== Eukaryotic translation initiation factor 3 subunit J (hcr-1) in Neurospora crassa ==

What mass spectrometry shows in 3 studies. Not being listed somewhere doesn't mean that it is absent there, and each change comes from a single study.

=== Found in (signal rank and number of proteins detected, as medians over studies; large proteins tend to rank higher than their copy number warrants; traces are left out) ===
cultured cells [no. 640 of 3200 (2 studies, 450 to 830)]
conidia [no. 850 of 3600 (1 study)]
mycelium [no. 920 of 3600 (1 study)]